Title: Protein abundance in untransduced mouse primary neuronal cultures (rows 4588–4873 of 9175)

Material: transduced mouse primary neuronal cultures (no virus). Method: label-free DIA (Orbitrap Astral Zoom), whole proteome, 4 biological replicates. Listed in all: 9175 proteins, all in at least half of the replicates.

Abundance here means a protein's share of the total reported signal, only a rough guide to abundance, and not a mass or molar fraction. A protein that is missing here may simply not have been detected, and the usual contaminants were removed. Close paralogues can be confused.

rank,gene,accession,protein,amount (ppm)
4588,Plekhm3,Q8BM47,Pleckstrin homology domain-containing family M member 3,16
4589,Pds5a,Q6A026,Sister chromatid cohesion protein PDS5 homolog A,16
4590,Ptpn5,P54830,Tyrosine-protein phosphatase non-receptor type 5,16
4591,Denr,Q9CQJ6,Density-regulated protein,16
4592,Cog8,Q9JJA2,Conserved oligomeric Golgi complex subunit 8,16
4593,Reps1,O54916,RalBP1-associated Eps domain-containing protein 1,16
4594,Afg2a,Q3UMC0,ATPase family gene 2 protein homolog A,16
4595,Hs1bp3,Q3TC93,HCLS1-binding protein 3,16
4596,Pnoc,Q64387,Prepronociceptin,16
4597,Nlgn4l,B0F2B4,Neuroligin 4-like,16
4598,Paox,Q8C0L6,Peroxisomal N(1)-acetyl-spermine/spermidine oxidase,16
4599,Lsm2,O35900,U6 snRNA-associated Sm-like protein LSm2,16
4600,Ecd,Q9CS74,Protein ecdysoneless homolog,16
4601,Xpo4,Q9ESJ0,Exportin-4,16
4602,Ankrd34a,Ankrd34a,,16
4603,Mrpl35,Q9CQL6,Large ribosomal subunit protein bL35m,16
4604,Esyt2,Q3TZZ7,Extended synaptotagmin-2,16
4605,Zswim8,Q3UHH1,Zinc finger SWIM domain-containing protein 8,16
4606,Slc30a6,Q8BJM5,Zinc transporter 6,16
4607,Gas6,Q61592,Growth arrest-specific protein 6,16
4608,Dym,Q8CHY3,Dymeclin,16
4609,Uap1,Q91YN5,UDP-N-acetylhexosamine pyrophosphorylase,16
4610,Sco1,Q5SUC9,"Protein SCO1 homolog, mitochondrial",16
4611,Cd63,P41731,CD63 antigen,16
4612,Riok3,Q9DBU3,Serine/threonine-protein kinase RIO3,16
4613,Limk1,P53668,LIM domain kinase 1,16
4614,Islr2,Q5RKR3,Immunoglobulin superfamily containing leucine-rich repeat protein 2,16
4615,Aim2,Q91VJ1,Interferon-inducible protein AIM2,16
4616,Sgsm1,Q8BPQ7,Small G protein signaling modulator 1,16
4617,Mob2,Q8VI63,MOB kinase activator 2,16
4618,Pik3r4,Q8VD65,Phosphoinositide 3-kinase regulatory subunit 4,16
4619,Sbno1,Q689Z5,Protein strawberry notch homolog 1,16
4620,Mcm4,P49717,DNA replication licensing factor MCM4,16
4621,Osbpl6,Q8BXR9,Oxysterol-binding protein-related protein 6,16
4622,Lrp11,Q8CB67,Low-density lipoprotein receptor-related protein 11,16
4623,Spire1,Q52KF3,Protein spire homolog 1,16
4624,Trim62,Q80V85,E3 ubiquitin-protein ligase TRIM62,16
4625,Tspan18,Q80WR1,Tetraspanin-18,16
4626,Pck2,Q8BH04,"Phosphoenolpyruvate carboxykinase [GTP], mitochondrial",16
4627,Rnf31,Q924T7,E3 ubiquitin-protein ligase RNF31,16
4628,Zc3h4,Q6ZPZ3,Zinc finger CCCH domain-containing protein 4,16
4629,Aida,Q8C4Q6,"Axin interactor, dorsalization-associated protein",16
4630,Slc17a6,Q8BLE7,Vesicular glutamate transporter 2,16
4631,Ggct,Q9D7X8,Gamma-glutamylcyclotransferase,16
4632,Cacnb4,Q8R0S4,Voltage-dependent L-type calcium channel subunit beta-4,16
4633,Leprot,O89013,Leptin receptor gene-related protein,16
4634,Nelfb,Q8C4Y3,Negative elongation factor B,16
4635,Tdg,P56581,G/T mismatch-specific thymine DNA glycosylase,16
4636,Ntsr1,O88319,Neurotensin receptor type 1,16
4637,Tbl2,Q9R099,Transducin beta-like protein 2,16
4638,Stag2,O35638,Cohesin subunit SA-2,15
4639,Thoc2,B1AZI6,THO complex subunit 2,15
4640,Slc35b2,Q91ZN5,Adenosine 3'-phospho 5'-phosphosulfate transporter 1,15
4641,Dcaf6,Q9DC22,DDB1- and CUL4-associated factor 6,15
4642,Gldc,Q91W43,"Glycine dehydrogenase (decarboxylating), mitochondrial",15
4643,Ptgr2,Q8VDQ1,Prostaglandin reductase 2,15
4644,Panx2,Q6IMP4,Pannexin-2,15
4645,Snx18,Q91ZR2,Sorting nexin-18,15
4646,Cnnm4,Q69ZF7,Metal transporter CNNM4,15
4647,Cbll1,Q9JIY2,E3 ubiquitin-protein ligase Hakai,15
4648,Inf2,Q0GNC1,Inverted formin-2,15
4649,Mta3,Q924K8,Metastasis-associated protein MTA3,15
4650,Prkdc,P97313,DNA-dependent protein kinase catalytic subunit,15
4651,Vcan,Q62059,Versican core protein,15
4652,Cntn6,Q9JMB8,Contactin-6,15
4653,Dnajc17,Q91WT4,DnaJ homolog subfamily C member 17,15
4654,Homer2,Q9QWW1,Homer protein homolog 2,15
4655,Begain,Q68EF6,Brain-enriched guanylate kinase-associated protein,15
4656,Usp19,Q3UJD6,Ubiquitin carboxyl-terminal hydrolase 19,15
4657,Rps6ka2,Q9WUT3,Ribosomal protein S6 kinase alpha-2,15
4658,Ppp1r13b,Q62415,Apoptosis-stimulating of p53 protein 1,15
4659,Trpv2,Q9WTR1,Transient receptor potential cation channel subfamily V member 2,15
4660,Ints10,Q8K2A7,Integrator complex subunit 10,15
4661,Osbpl3,Q9DBS9,Oxysterol-binding protein-related protein 3,15
4662,Cadm1,Q8R5M8,Cell adhesion molecule 1,15
4663,Aagab,Q8R2R3,Alpha- and gamma-adaptin-binding protein p34,15
4664,Bcat2,O35855,"Branched-chain-amino-acid aminotransferase, mitochondrial",15
4665,Sipa1l1,Q8C0T5,Signal-induced proliferation-associated 1-like protein 1,15
4666,Gemin8,Q8BHE1,Gem-associated protein 8,15
4667,Stx6,Q9JKK1,Syntaxin-6,15
4668,Lrrn1,Q61809,Leucine-rich repeat neuronal protein 1,15
4669,Tubgcp2,Q921G8,Gamma-tubulin complex component 2,15
4670,Larp7,Q05CL8,La-related protein 7,15
4671,Tram1,Q91V04,Translocating chain-associated membrane protein 1,15
4672,Miga1,Q4QQM5,Mitoguardin 1,15
4673,Capns1,O88456,Calpain small subunit 1,15
4674,Sun1,Q9D666,SUN domain-containing protein 1,15
4675,Herc4,Q6PAV2,Probable E3 ubiquitin-protein ligase HERC4,15
4676,Ext2,P70428,Exostosin-2,15
4677,Trmt5,Q9D0C4,tRNA (guanine(37)-N(1))-methyltransferase,15
4678,Nt5dc2,Nt5dc2,,15
4679,Grm7,Q68ED2,Metabotropic glutamate receptor 7,15
4680,Fbxl19,Q6PB97,F-box/LRR-repeat protein 19,15
4681,Ythdf2,Q91YT7,YTH domain-containing family protein 2,15
4682,Foxg1,Q60987,Forkhead box protein G1,15
4683,Fam20b,Q8VCS3,Glycosaminoglycan xylosylkinase,15
4684,Nup85,Q8R480,Nuclear pore complex protein Nup85,15
4685,Med23,Q80YQ2,Mediator of RNA polymerase II transcription subunit 23,15
4686,AW551984,AW551984,von Willebrand factor A domain-containing protein 5A,15
4687,Col6a1,Q04857,Collagen alpha-1(VI) chain,15
4688,Gpat4,Q8K2C8,Glycerol-3-phosphate acyltransferase 4,15
4689,Mcts2,Q9CQ21,Malignant T-cell-amplified sequence 2,15
4690,Met,P16056,Hepatocyte growth factor receptor,15
4691,Abcc1,O35379,Multidrug resistance-associated protein 1,15
4692,Cpsf4,Q8BQZ5,Cleavage and polyadenylation specificity factor subunit 4,15
4693,Dhx16,Dhx16,,15
4694,Ccdc90b,Q8C3X2,"Coiled-coil domain-containing protein 90B, mitochondrial",15
4695,Wdr4,Q9EP82,tRNA (guanine-N(7)-)-methyltransferase non-catalytic subunit WDR4,15
4696,Entpd5,Q9WUZ9,Ectonucleoside triphosphate diphosphohydrolase 5,15
4697,Mprip,P97434,Myosin phosphatase Rho-interacting protein,15
4698,Zw10,O54692,Centromere/kinetochore protein zw10 homolog,15
4699,Fbxl17,Q9QZN1,F-box/LRR-repeat protein 17,15
4700,Nudt4,Q8R2U6,Diphosphoinositol polyphosphate phosphohydrolase 2,15
4701,Nosip,Q9D6T0,Nitric oxide synthase-interacting protein,15
4702,Cars2,Q8BYM8,"Probable cysteine--tRNA ligase, mitochondrial",15
4703,Eepd1,Q3TGW2,Endonuclease/exonuclease/phosphatase family domain-containing protein 1,15
4704,Tbc1d19,Tbc1d19,,15
4705,Nelfa,Q8BG30,Negative elongation factor A,15
4706,Minpp1,Q9Z2L6,Multiple inositol polyphosphate phosphatase 1,15
4707,Tmem9,Q9CR23,Proton-transporting V-type ATPase complex assembly regulator TMEM9,15
4708,Timp2,P25785,Metalloproteinase inhibitor 2,15
4709,Mrps23,Q8VE22,Small ribosomal subunit protein mS23,15
4710,Gria3,Q9Z2W9,Glutamate receptor 3,15
4711,Smad4,P97471,Mothers against decapentaplegic homolog 4,15
4712,Wdr24,Q8CFJ9,GATOR2 complex protein WDR24,15
4713,Sema4g,Q9WUH7,Semaphorin-4G,15
4714,Dcp2,Q9CYC6,m7GpppN-mRNA hydrolase,15
4715,Gpc5,Q8CAL5,Glypican-5,15
4716,Tmem222,Q8BVA2,Transmembrane protein 222,15
4717,Atl3,Q91YH5,Atlastin-3,15
4718,Ttc5,Q99LG4,Tetratricopeptide repeat protein 5,15
4719,Wdr41,Q3UDP0,WD repeat-containing protein 41,15
4720,Cygb,Q9CX80,Cytoglobin,15
4721,Apip,Q9WVQ5,Methylthioribulose-1-phosphate dehydratase,15
4722,Nemf,Q8CCP0,Ribosome quality control complex subunit NEMF,15
4723,Bcl11a,Q9QYE3,BCL11 transcription factor A,15
4724,Slc9a7,Q8BLV3,Sodium/hydrogen exchanger 7,15
4725,Nfib,P97863,Nuclear factor 1 B-type,15
4726,Gabrb2,P63137,Gamma-aminobutyric acid receptor subunit beta-2,15
4727,Zscan21,Q07231,Zinc finger and SCAN domain-containing protein 21,15
4728,Alg5,Q9DB25,Dolichyl-phosphate beta-glucosyltransferase,15
4729,Nckipsd,Q9ESJ4,NCK-interacting protein with SH3 domain,15
4730,Fem1b,Q9Z2G0,Protein fem-1 homolog B,15
4731,Surf2,P09926,Surfeit locus protein 2,15
4732,Mad2l1,Q9Z1B5,Mitotic spindle assembly checkpoint protein MAD2A,15
4733,Map4k3,Q99JP0,Mitogen-activated protein kinase kinase kinase kinase 3,15
4734,Itsn2,Q9Z0R6,Intersectin-2,15
4735,Abhd17b,Q7M759,Alpha/beta hydrolase domain-containing protein 17B,15
4736,Dnajb14,Q149L6,DnaJ homolog subfamily B member 14,15
4737,Leo1,Q5XJE5,RNA polymerase-associated protein LEO1,15
4738,Kpna6,O35345,Importin subunit alpha-7,15
4739,Iqsec2,Q5DU25,IQ motif and SEC7 domain-containing protein 2,15
4740,Xrcc5,P27641,X-ray repair cross-complementing protein 5,15
4741,Csnk1d,Q9DC28,Casein kinase I isoform delta,15
4742,Stat2,Q9WVL2,Signal transducer and activator of transcription 2,15
4743,Rbm6,Rbm6,,15
4744,Otc,P11725,"Ornithine transcarbamylase, mitochondrial",15
4745,Sars2,Q9JJL8,"Serine--tRNA ligase, mitochondrial",15
4746,Tmem209,Q8BRG8,Transmembrane protein 209,15
4747,Tbc1d22b,Tbc1d22b,,15
4748,Lage3,Q9CR70,EKC/KEOPS complex subunit Lage3,15
4749,Acy1,Q99JW2,Aminoacylase-1,14
4750,Phf3,Phf3,,14
4751,Pex3,Q9QXY9,Peroxisomal biogenesis factor 3,14
4752,Cr1l,Q64735,Complement component receptor 1-like protein,14
4753,Aifm2,Q8BUE4,Ferroptosis suppressor protein 1,14
4754,Nkiras1,Q8CEC5,NF-kappa-B inhibitor-interacting Ras-like protein 1,14
4755,Acap3,Acap3,,14
4756,Mcm6,P97311,DNA replication licensing factor MCM6,14
4757,Tmub1,Q9JMG3,Transmembrane and ubiquitin-like domain-containing protein 1,14
4758,Rabepk,Q8VCH5,Rab9 effector protein with kelch motifs,14
4759,Tecpr2,Tecpr2,,14
4760,Bysl,O54825,Bystin,14
4761,Qpctl,Q8BH73,Glutaminyl-peptide cyclotransferase-like protein,14
4762,Sphkap,Q6NSW3,A-kinase anchor protein SPHKAP,14
4763,Atpaf2,Q91YY4,ATP synthase mitochondrial F1 complex assembly factor 2,14
4764,Ica1l,Q3TY65,Islet cell autoantigen 1-like protein,14
4765,Klhdc4,Q921I2,Kelch domain-containing protein 4,14
4766,Ift22,Q9DAI2,Intraflagellar transport protein 22 homolog,14
4767,Phf20l1,Q8CCJ9,PHD finger protein 20-like protein 1,14
4768,Wnt7a,P24383,Protein Wnt-7a,14
4769,Ip6k1,Q6PD10,Inositol hexakisphosphate kinase 1,14
4770,Zfta,Q4VA45,Zinc finger translocation-associated protein,14
4771,Ttc39c,Q8VE09,Tetratricopeptide repeat protein 39C,14
4772,Slitrk2,Q810C0,SLIT and NTRK-like protein 2,14
4773,C9orf72,Q6DFW0,Guanine nucleotide exchange factor C9orf72 homolog,14
4774,Chrm1,P12657,Muscarinic acetylcholine receptor M1,14
4775,Mapda,Q80SY6,N6-Methyl-AMP deaminase,14
4776,Pdzrn3,Q69ZS0,E3 ubiquitin-protein ligase PDZRN3,14
4777,Kcnd3,Q9Z0V1,A-type voltage-gated potassium channel KCND3,14
4778,Pex5l,Q8C437,PEX5-related protein,14
4779,Ugcg,O88693,Ceramide glucosyltransferase,14
4780,Usp12,Q9D9M2,Ubiquitin carboxyl-terminal hydrolase 12,14
4781,Dixdc1,Q80Y83,Dixin,14
4782,Pofut2,Q8VHI3,GDP-fucose protein O-fucosyltransferase 2,14
4783,Sobp,Q0P5V2,Sine oculis-binding protein homolog,14
4784,Wdr43,Q6ZQL4,WD repeat-containing protein 43,14
4785,Clp1,Q99LI9,Polyribonucleotide 5'-hydroxyl-kinase Clp1,14
4786,Prpf18,Q8BM39,Pre-mRNA-splicing factor 18,14
4787,Tspyl5,Q69ZB3,Testis-specific Y-encoded-like protein 5,14
4788,Nle1,Q8VEJ4,Notchless protein homolog 1,14
4789,Vasp,P70460,Vasodilator-stimulated phosphoprotein,14
4790,Keap1,Q9Z2X8,Kelch-like ECH-associated protein 1,14
4791,Lrrc73,Lrrc73,,14
4792,Slc35b1,P97858,Solute carrier family 35 member B1,14
4793,Rida,P52760,2-iminobutanoate/2-iminopropanoate deaminase,14
4794,Abca5,Q8K448,Cholesterol transporter ABCA5,14
4795,Carmil1,Q6EDY6,F-actin-uncapping protein LRRC16A,14
4796,Sh3rf1,Q69ZI1,E3 ubiquitin-protein ligase SH3RF1,14
4797,Commd5,Q8R395,COMM domain-containing protein 5,14
4798,Insyn2a,Q3USH1,Inhibitory synaptic factor 2A,14
4799,Atxn1,P54254,Ataxin-1,14
4800,Mpzl1,Q3TEW6,Myelin protein zero-like protein 1,14
4801,Pnck,Q9QYK9,Calcium/calmodulin-dependent protein kinase type 1B,14
4802,Jak2,Q62120,Tyrosine-protein kinase JAK2,14
4803,Golga7,Q91W53,Golgin subfamily A member 7,14
4804,Pes1,Q9EQ61,Pescadillo homolog,14
4805,Leprotl1,Q9CQ74,Leptin receptor overlapping transcript-like 1,14
4806,Ankrd52,Q8BTI7,Serine/threonine-protein phosphatase 6 regulatory ankyrin repeat subunit C,14
4807,Jmy,Q9QXM1,Junction-mediating and -regulatory protein,14
4808,Mef2a,Q60929,Myocyte-specific enhancer factor 2A,14
4809,Ly6h,Q9WUC3,Lymphocyte antigen 6H,14
4810,Olfm2,Q8BM13,Noelin-2,14
4811,Dalrd3,Q6PJN8,DALR anticodon-binding domain-containing protein 3,14
4812,Ssbp2,Q9CYZ8,Single-stranded DNA-binding protein 2,14
4813,Arhgap12,Q8C0D4,Rho GTPase-activating protein 12,14
4814,Adgrg1,Q8K209,Adhesion G-protein coupled receptor G1,14
4815,Ublcp1,Q8BGR9,Ubiquitin-like domain-containing CTD phosphatase 1,14
4816,Ccs,Q9WU84,Copper chaperone for superoxide dismutase,14
4817,Hal,P35492,Histidine ammonia-lyase,14
4818,Ccdc186,Q8C9S4,Coiled-coil domain-containing protein 186,14
4819,Ppp4r3b,Q922R5,Serine/threonine-protein phosphatase 4 regulatory subunit 3B,14
4820,Mospd2,Q9CWP6,Motile sperm domain-containing protein 2,14
4821,Klhl5,Klhl5,,14
4822,Tmeff2,Q9QYM9,Tomoregulin-2,14
4823,Csmd3,Q80T79,CUB and sushi domain-containing protein 3,14
4824,Pgm2,Q7TSV4,Phosphopentomutase,14
4825,Mdp1,Q9D967,Magnesium-dependent phosphatase 1,14
4826,Hdhd3,Q9CYW4,Haloacid dehalogenase-like hydrolase domain-containing protein 3,14
4827,Pole,Q9WVF7,DNA polymerase epsilon catalytic subunit A,14
4828,Bin3,Q9JI08,Bridging integrator 3,14
4829,Heatr6,Q6P1G0,HEAT repeat-containing protein 6,14
4830,Pnpla6,Q3TRM4,Patatin-like phospholipase domain-containing protein 6,14
4831,Vps39,Q8R5L3,Vam6/Vps39-like protein,14
4832,Mitd1,Q8VDV8,MIT domain-containing protein 1,14
4833,Rexo4,Q6PAQ4,RNA exonuclease 4,14
4834,Tmem74b,Tmem74b,,14
4835,Tulp4,Q9JIL5,Tubby-related protein 4,14
4836,Ctsf,Q9R013,Cathepsin F,14
4837,Flrt3,Q8BGT1,Leucine-rich repeat transmembrane protein FLRT3,14
4838,Igbp1,Q61249,Immunoglobulin-binding protein 1,14
4839,Shmt1,P50431,"Serine hydroxymethyltransferase, cytosolic",14
4840,Fstl4,Q5STE3,Follistatin-related protein 4,14
4841,Usp30,Q3UN04,Ubiquitin carboxyl-terminal hydrolase 30,14
4842,Uqcc5,Q8C1Q6,Ubiquinol-cytochrome c reductase complex assembly factor 5,14
4843,Fmnl1,Q9JL26,Formin-like protein 1,14
4844,Fkbpl,O35450,FK506-binding protein-like,14
4845,Creg2,Q8BGC9,Protein CREG2,14
4846,Syt13,Q9EQT6,Synaptotagmin-13,14
4847,Lpcat3,Q91V01,Lysophospholipid acyltransferase 5,14
4848,Lrrc8b,Q5DU41,Volume-regulated anion channel subunit LRRC8B,14
4849,Hcn3,O88705,Potassium/sodium hyperpolarization-activated cyclic nucleotide-gated channel 3,14
4850,Cds1,P98191,Phosphatidate cytidylyltransferase 1,14
4851,Rbm28,Q8CGC6,RNA-binding protein 28,14
4852,Pnma8b,Pnma8b,,14
4853,Yy1,Q00899,Transcriptional repressor protein YY1,14
4854,Ecm1,Q61508,Extracellular matrix protein 1,14
4855,Gpatch2,Q7TQC7,G patch domain-containing protein 2,14
4856,Polr3e,Q9CZT4,DNA-directed RNA polymerase III subunit RPC5,14
4857,Itpka,Q8R071,Inositol-trisphosphate 3-kinase A,14
4858,Strip2,Q8C9H6,Striatin-interacting proteins 2,14
4859,Dop1a,Q8BL99,Protein DOP1A,14
4860,Osbpl10,S4R1M9,Oxysterol-binding protein-related protein 10,14
4861,Csnk1g1,Q8BTH8,Casein kinase I isoform gamma-1,14
4862,Cisd2,Q9CQB5,CDGSH iron-sulfur domain-containing protein 2,14
4863,Cacul1,Q8R0X2,CDK2-associated and cullin domain-containing protein 1,14
4864,Nsmce3,Q9CPR8,Non-structural maintenance of chromosomes element 3 homolog,14
4865,Spry4,Q9WTP2,Protein sprouty homolog 4,14
4866,Atg16l1,Q8C0J2,Autophagy-related protein 16-1,14
4867,Ifrd1,P19182,Interferon-related developmental regulator 1,14
4868,Akap9,Q70FJ1,A-kinase anchor protein 9,14
4869,Myo16,Q5DU14,Unconventional myosin-XVI,13
4870,Hsd17b11,Q9EQ06,Estradiol 17-beta-dehydrogenase 11,13
4871,Mapkapk5,O54992,MAP kinase-activated protein kinase 5,13
4872,Scaper,Scaper,,13
4873,Nek1,P51954,Serine/threonine-protein kinase Nek1,13